## Mus musculus Arpc1b (Actin-related protein 2/3 complex subunit 1B) [Q9WV32] (entries 1 to 252 of 505)

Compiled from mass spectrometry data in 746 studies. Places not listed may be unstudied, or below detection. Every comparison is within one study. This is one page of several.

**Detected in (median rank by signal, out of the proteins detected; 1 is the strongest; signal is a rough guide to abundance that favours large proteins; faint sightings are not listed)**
• spinal cord macrophages [rank 66 of 8400 (1 study)]
• Hoxb8-derived macrophages [rank 51 of 4300 (1 study)]
• bone marrow monocytes [rank 72 of 4100 (1 study)]
• MutuDC cells [rank 94 of 6400 (1 study)]
• splenic red pulp macrophages [rank 96 of 6400 (1 study)]
• natural killer cells [rank 83 of 4600 (1 study)]
• lung neutrophils [rank 80 of 4000 (2 studies, 67 to 92)]
• cultured microglia [rank 110 of 7000 (1 study)]
• spleen T cells [rank 78 of 3300 (1 study)]
• blood myeloid cells [rank 110 of 6000 (1 study)]
• osteoclasts [rank 86 of 3400 (1 study)]
• spleen B cells [rank 120 of 5900 (2 studies, 87 to 150)]
• bone marrow neutrophils [rank 94 of 3700 (4 studies, 56 to 170)]
• Hoxb8-derived neutrophils [rank 98 of 3900 (1 study)]
• B cells [rank 130 of 6000 (3 studies, 77 to 1100)]
• preosteoclasts [rank 120 of 5600 (1 study)]
• marginal zone B cells [rank 110 of 4900 (1 study)]
• splenic marginal zone B cells [rank 120 of 4900 (1 study)]
• naive CD8+ T cells [rank 120 of 4700 (2 studies, 61 to 180)]
• CD4+ T cells [rank 140 of 6100 (9 studies, middle half 120 to 240)]
• AML cells [rank 140 of 5600 (1 study)]
• γδT17 cells [rank 150 of 6100 (1 study)]
• macrophages [rank 140 of 5500 (2 studies, 60 to 220)]
• splenic CD4+ T cells [rank 81 of 1700 (1 study)]
• peritoneal exudate cells [rank 140 of 4700 (1 study)]
• J774A.1 cells (Mus musculus with Mycobacterium smegmatis) [rank 44 of 430 (1 study)]
• bone marrow-derived dendritic cells [rank 110 of 2900 (2 studies, 78 to 150)]
• lineage-negative bone marrow cells [rank 140 of 4000 (1 study)]
• E0771 cells [rank 170 of 6000 (1 study)]
• tenocytes [rank 170 of 6200 (1 study)]
• kidney abscess (Mus musculus with Staphylococcus aureus) [rank 100 of 2100 (1 study)]
• J774A.1 cells [rank 140 of 3200 (2 studies, 55 to 230)]
• monocytic MDSCs [rank 110 of 1900 (1 study)]
• peritoneal macrophages [rank 210 of 6800 (1 study)]
• activated B cells [rank 230 of 7800 (2 studies, 140 to 310)]
• abscess interface (Mus musculus with Staphylococcus aureus) [rank 120 of 2200 (1 study)]
• iKras PDAC cells [rank 190 of 5100 (1 study)]
• mesangial cells [rank 160 of 3500 (1 study)]
• immortalized bone marrow-derived macrophages [rank 180 of 4400 (5 studies, 150 to 360)]
• bone marrow-derived macrophages [rank 160 of 3600 (13 studies, middle half 140 to 240)]
• T cells [rank 200 of 5100 (4 studies, 150 to 320)]
• spleen [rank 220 of 6100 (13 studies, middle half 180 to 350)]
• bone marrow inflammatory monocytes [rank 230 of 6700 (1 study)]
• alveolar macrophages [rank 180 of 4000 (1 study)]
• Hoxb8 progenitor cells [rank 200 of 4800 (1 study)]
• microglia [rank 220 of 5600 (10 studies, middle half 170 to 330)]
• bone marrow-derived dendritic cells (Mus musculus with Murine coronavirus) [rank 150 of 2600 (1 study)]
• kidney glomerulus [rank 280 of 8800 (1 study)]
• cytotoxic T cells [rank 250 of 6600 (5 studies, 140 to 280)]
• pancreatic cancer organoids [rank 220 of 5100 (1 study)]
• blood basophils [rank 190 of 3700 (1 study)]
• podocytes [rank 240 of 5500 (2 studies, 210 to 270)]
• hepatocellular carcinoma tumor [rank 110 of 1100 (1 study)]
• glomeruli [rank 320 of 9700 (1 study)]
• CD8+ T cells [rank 260 of 6500 (15 studies, middle half 180 to 380)]
• leukemia stem cells [rank 260 of 6100 (2 studies, 92 to 420)]
• blood progenitor cells [rank 300 of 8300 (1 study)]
• thoracic aorta [rank 300 of 7900 (1 study)]
• pancreatic ductal adenocarcinoma xenograft (Homo sapiens with Mus musculus) [rank 180 of 2800 (1 study)]
• bone marrow-derived macrophages (Mus musculus with Mycobacterium avium) [rank 160 of 2100 (1 study)]
• lymph node T cells [rank 300 of 7000 (1 study)]
• BV-2 cells [rank 280 of 6000 (5 studies, 210 to 420)]
• liver sinusoidal endothelial cells [rank 290 of 6500 (1 study)]
• gonadal white adipocytes [rank 320 of 7600 (1 study)]
• thymus [rank 330 of 7800 (3 studies, 190 to 330)]
• calvaria [rank 260 of 4600 (1 study)]
• small cell lung cancer cells [rank 290 of 5700 (1 study)]
• liver endothelial cells [rank 250 of 4100 (1 study)]
• activated splenocytes [rank 280 of 5000 (1 study)]
• peripheral nerve [rank 210 of 2900 (1 study)]
• nucleus pulposus [rank 260 of 4300 (1 study)]
• dorsal root ganglion macrophages [rank 180 of 1900 (1 study)]
• glomerular endothelial cells [rank 260 of 4000 (1 study)]
• T-cell blasts [rank 270 of 4100 (1 study)]
• BMA3.1A7 cells [rank 320 of 5500 (1 study)]
• cecal submucosal edema [rank 200 of 2100 (1 study)]
• calvarial osteoblasts [rank 320 of 4800 (1 study)]
• kidney medullary cells [rank 300 of 4200 (1 study)]
• forearm bone [rank 370 of 6400 (1 study)]
• liver-recruited macrophages [rank 310 of 4600 (1 study)]
• bone marrow [rank 250 of 2600 (5 studies, 160 to 320)]
• pericytes [rank 360 of 5000 (1 study)]
• colon (Mus musculus with Citrobacter rodentium) [rank 350 of 4700 (1 study)]
• superior mesenteric artery [rank 260 of 2400 (1 study)]
• IMG microglial cells [rank 460 of 7700 (2 studies, 390 to 520)]
• Th2 cells [rank 440 of 7200 (2 studies, 350 to 530)]
• Ba/F3 cells [rank 370 of 4900 (3 studies, 330 to 410)]
• pelvis [rank 420 of 6100 (1 study)]
• bEnd.3 cells [rank 400 of 5300 (2 studies, 290 to 510)]
• AML12 cells [rank 350 of 4100 (3 studies, 300 to 520)]
• preMegE bone marrow progenitors [rank 360 of 4200 (1 study)]
• intestinal epithelial cells [rank 480 of 7300 (1 study)]
• hematopoietic progenitor cells [rank 460 of 6600 (1 study)]
• naive CD4+ T cells [rank 340 of 3500 (4 studies, 87 to 490)]
• cecum [rank 380 of 4200 (1 study)]
• reprogrammed hepatocytes [rank 360 of 3800 (1 study)]
• C2C12 cells [rank 450 of 6100 (2 studies, 350 to 560)]
• NCU10K cells [rank 360 of 3600 (1 study)]
• mast cells [rank 480 of 6600 (1 study)]
• RAW264.7 cells (Mus musculus with Streptococcus suis) [rank 320 of 2800 (1 study)]
• colon [rank 350 of 3400 (11 studies, middle half 270 to 420)]
• skin fibroblasts [rank 440 of 5400 (1 study)]
• synovial fluid [rank 270 of 2000 (1 study)]
• N9 microglia [rank 490 of 6300 (1 study)]
• pre-B cells [rank 340 of 3000 (2 studies, 190 to 490)]
• RAW264.7 cells [rank 390 of 3800 (6 studies, 180 to 470)]
• mIMCD-3 cells [rank 450 of 5100 (2 studies)]
• embryonic fibroblasts [rank 450 of 4800 (26 studies, middle half 350 to 690)]
• distal colon [rank 500 of 6000 (1 study)]
• TtT/GF cells [rank 290 of 2000 (1 study)]
• large intestine [rank 560 of 7300 (1 study)]
• Pfa1 cells [rank 420 of 4100 (1 study)]
• hepatoma cells [rank 610 of 8600 (1 study)]
• Th17 cells [rank 450 of 4600 (2 studies, 430 to 460)]
• small intestine [rank 480 of 5200 (3 studies, 290 to 520)]
• pancreatic cancer cells [rank 570 of 7100 (1 study)]
• lung adenocarcinoma cells [rank 510 of 5500 (1 study)]
• cancer-associated fibroblasts [rank 510 of 5500 (1 study)]
• Paneth cells (Mus musculus with Salmonella enterica) [rank 480 of 4600 (1 study)]
• gastric epithelial cells [rank 470 of 4400 (1 study)]
• induced regulatory T cells [rank 440 of 3800 (1 study)]
• activated T cells [rank 340 of 2300 (1 study)]
• femur [rank 440 of 3700 (2 studies, 390 to 490)]
• myeloid-derived suppressor cells [rank 130 of 340 (1 study)]
• Paneth cells [rank 490 of 4600 (1 study)]
• bone marrow pro/pre-B cells [rank 480 of 4200 (1 study)]
• intestinal organoids [rank 500 of 4600 (3 studies, 320 to 580)]
• fibroblasts [rank 590 of 6400 (2 studies, 540 to 650)]
• intestine [rank 580 of 6000 (4 studies, 320 to 920)]
• colonic mucus [rank 290 of 1500 (1 study)]
• lung [rank 540 of 5000 (22 studies, middle half 390 to 720)]
• lymph node fibroblastic reticular cells [rank 400 of 2800 (1 study)]
• CLU177 cells [rank 490 of 4100 (1 study)]
• NIH-3T3 cells [rank 510 of 4600 (8 studies, middle half 490 to 560)]
• CT26 cells [rank 350 of 2100 (1 study)]
• immortalized macrophages [rank 450 of 3400 (2 studies, 220 to 690)]
• Hoxb8-FL cells [rank 400 of 2600 (1 study)]
• dorsal root ganglion [rank 690 of 7900 (3 studies, 630 to 1900)]
• preCFU-E bone marrow progenitors [rank 520 of 4400 (1 study)]
• colon epithelial cells [rank 540 of 4700 (5 studies, 410 to 1100)]
• mini-oocytes [rank 620 of 6000 (1 study)]
• lung tumor [rank 560 of 5000 (2 studies, 280 to 850)]
• proximal colon [rank 620 of 5900 (1 study)]
• middle cerebral artery [rank 270 of 1100 (1 study)]
• cardiac endothelial cells [rank 380 of 2100 (1 study)]
• LSK hematopoietic stem and progenitor cells [rank 320 of 1500 (1 study)]
• glomerulus [rank 540 of 4200 (5 studies, 400 to 740)]
• peritoneal mast cells [rank 570 of 4700 (1 study)]
• bronchoalveolar lavage fluid [rank 360 of 1900 (2 studies, 260 to 460)]
• kidney (Mus musculus with Mouse kidney parvovirus) [rank 390 of 2100 (1 study)]
• Hepa 1-6 cells [rank 670 of 6100 (2 studies, 650 to 690)]
• B16 cells [rank 640 of 5600 (1 study)]
• aorta [rank 460 of 2800 (6 studies, 350 to 650)]
• stomach [rank 770 of 7700 (3 studies, 710 to 890)]
• subcutaneous white adipose tissue [rank 690 of 6100 (3 studies, 640 to 710)]
• LLC cells [rank 660 of 5500 (1 study)]
• cortical thymic epithelial cells [rank 490 of 2900 (1 study)]
• sciatic nerve [rank 680 of 5500 (6 studies, 240 to 1500)]
• trachea [rank 330 of 1300 (1 study)]
• neuroblastoma tumor [rank 850 of 8200 (2 studies, 650 to 1000)]
• full-grown oocytes [rank 530 of 3200 (2 studies, 440 to 620)]
• intestinal dendritic cells [rank 230 of 580 (1 study)]
• Y1 cells [rank 550 of 3400 (1 study)]
• sublingual gland [rank 590 of 3900 (1 study)]
• fetal liver HSPCs [rank 590 of 3800 (1 study)]
• oocytes and preimplantation embryos [rank 490 of 2600 (1 study)]
• gonadal adipose tissue [rank 790 of 6400 (1 study)]
• cochlea [rank 350 of 1300 (1 study)]
• ovary [rank 830 of 6900 (2 studies, 650 to 1000)]
• adipose tissue [rank 810 of 6500 (1 study)]
• small mesenteric artery [rank 340 of 1100 (1 study)]
• ML-1 cells [rank 860 of 7000 (1 study)]
• ileum [rank 410 of 1600 (3 studies, 360 to 420)]
• paw skin [rank 860 of 6900 (2 studies, 810 to 910)]
• cortical astrocytes [rank 640 of 3900 (2 studies, 640 to 650)]
• blastocyst [rank 680 of 4200 (5 studies, 360 to 800)]
• forebrain [rank 910 of 7600 (1 study)]
• alveolar type 2 cells [rank 640 of 3700 (1 study)]
• spinal cord neural stem cells [rank 770 of 5400 (1 study)]
• MEF cells [rank 760 of 5100 (1 study)]
• primary myoblasts [rank 760 of 5000 (2 studies, 640 to 880)]
• MPC3 cells [rank 540 of 2500 (1 study)]
• lung tumor-derived cells [rank 460 of 1800 (1 study)]
• pulmonary artery smooth muscle cells [rank 510 of 2200 (1 study)]
• bone marrow stromal cells [rank 310 of 800 (1 study)]
• jejunum [rank 810 of 5400 (3 studies, 600 to 950)]
• saliva [rank 570 of 2700 (1 study)]
• MII oocytes [rank 790 of 5200 (3 studies, 750 to 900)]
• brain endothelial cells [rank 730 of 4300 (5 studies, 220 to 840)]
• EpH4 cells [rank 470 of 1800 (1 study)]
• LM3 cells [rank 840 of 5800 (1 study)]
• back skin dermis [rank 500 of 1900 (1 study)]
• late 2-cell embryo [rank 830 of 5200 (2 studies, 800 to 860)]
• intestinal crypts [rank 710 of 3800 (2 studies, 290 to 1100)]
• submandibular gland [rank 720 of 3900 (1 study)]
• germinal vesicle oocytes [rank 720 of 3800 (2 studies, 620 to 820)]
• aortic arch [rank 520 of 1900 (2 studies, 370 to 670)]
• subcutaneous adipose tissue [rank 940 of 6200 (2 studies, 660 to 1200)]
• ileum (Mus musculus with Schistosoma mansoni) [rank 390 of 1100 (1 study)]
• mammary tumor cells [rank 640 of 2800 (2 studies, 430 to 840)]
• muscle stem cells [rank 930 of 5900 (2 studies, 830 to 1000)]
• CGR8 cells [rank 950 of 6000 (1 study)]
• small intestine epithelium [rank 820 of 4200 (2 studies, 600 to 1000)]
• hematopoietic stem cells [rank 500 of 1500 (3 studies, 480 to 800)]
• epididymal white adipose tissue [rank 880 of 4800 (5 studies, 330 to 1100)]
• ascites [rank 480 of 1500 (2 studies, 480 to 490)]
• late 1-cell embryo [rank 940 of 5200 (2 studies, 860 to 1000)]
• cardiac outflow tract [rank 1000 of 6200 (1 study)]
• pancreas [rank 1100 of 7000 (3 studies, 830 to 1200)]
• muscle satellite cells [rank 700 of 2700 (1 study)]
• 2-cell embryo [rank 580 of 1800 (2 studies, 530 to 630)]
• cornea [rank 460 of 1100 (1 study)]
• RIL-175 cells [rank 600 of 1900 (1 study)]
• right atrium [rank 1000 of 5500 (2 studies, 930 to 1100)]
• ear dermis [rank 620 of 2000 (1 study)]
• left atrium [rank 1000 of 5300 (2 studies, 980 to 1000)]
• posterior presomitic mesoderm [rank 1200 of 7400 (1 study)]
• Neuro-2a cells [rank 1000 of 5200 (4 studies, 980 to 1000)]
• gastruloids [rank 1000 of 5000 (1 study)]
• pancreatic islets [rank 1100 of 5900 (5 studies, 560 to 2400)]
• tendon [rank 800 of 3000 (2 studies, 300 to 1300)]
• visceral adipose tissue [rank 1200 of 6300 (2 studies, 470 to 1900)]
• 8-cell embryo [rank 650 of 1900 (4 studies, 470 to 850)]
• morula [rank 740 of 2400 (4 studies, 560 to 910)]
• 4-cell embryo [rank 620 of 1700 (4 studies, 460 to 880)]
• 3T3-L1 adipocytes [rank 820 of 3000 (1 study)]
• spermatogonia [rank 1300 of 7300 (1 study)]
• diaphragm [rank 1200 of 6100 (1 study)]
• prostate [rank 850 of 3100 (2 studies, 680 to 1000)]
• urine [rank 370 of 580 (1 study)]
• pluripotent stem cells [rank 1300 of 7000 (1 study)]
• colon epithelium (Mus musculus with Citrobacter rodentium) [rank 1200 of 6300 (1 study)]
• activated CD4+ T cells [rank 1100 of 4600 (2 studies, 830 to 1300)]
• skin [rank 820 of 2600 (4 studies, 270 to 980)]
• C2C12 myoblasts [rank 660 of 1700 (1 study)]
• neural progenitor cells [rank 1100 of 4600 (2 studies, 700 to 1500)]
• cortical GFP-negative cells [rank 1000 of 3900 (2 studies, 910 to 1100)]
• kidney [rank 1200 of 5100 (25 studies, middle half 880 to 1300)]
• 1-cell embryo [rank 720 of 2000 (2 studies, 680 to 770)]
• metaphase II oocytes [rank 660 of 1600 (1 study)]
• lung fibroblasts [rank 1400 of 7100 (1 study)]
• Pfa1 embryonic fibroblasts [rank 720 of 1900 (1 study)]
• forepaw [rank 970 of 3500 (1 study)]
• liver [rank 1200 of 4800 (88 studies, middle half 880 to 1400)]
• brown adipose tissue [rank 1100 of 4500 (10 studies, middle half 1100 to 1300)]
• tear fluid [rank 610 of 1300 (2 studies, 550 to 660)]
• B16-F10 cells [rank 1500 of 7400 (1 study)]
• anterior presomitic mesoderm [rank 1500 of 7500 (1 study)]
• nucleus accumbens [rank 1300 of 5400 (1 study)]
• blood plasma [rank 720 of 1700 (2 studies)]
• embryonic stem cells [rank 1200 of 5000 (25 studies, middle half 960 to 1600)]
• aortic root [rank 870 of 2400 (1 study)]